# SAUSA300_1560 Uncharacterized protein, Staphylococcus aureus

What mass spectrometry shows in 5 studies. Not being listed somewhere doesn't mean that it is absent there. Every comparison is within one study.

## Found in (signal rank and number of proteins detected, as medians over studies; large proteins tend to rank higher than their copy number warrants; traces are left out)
* cultured cells [#950 of 1700 (2 studies, 730 to 1200)]

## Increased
* cefazolin (16 µg/mL) vs untreated — Staphylococcus aureus USA300 JE2 cultures in BHI broth — 1.6x (n=3)
* growth on bovine serum vs growth on BHI — Staphylococcus aureus JE2 (MRSA) cultures grown on agar — 2.5x (n=5)
* growth in milk vs growth on BHI — Staphylococcus aureus JE2 (MRSA) cultures grown on agar — 2.9x (n=5)

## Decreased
* 6 µM L15 (5 h) vs DMSO — Staphylococcus aureus USA300 Lac (JE2) cells — 1.7x (n=4)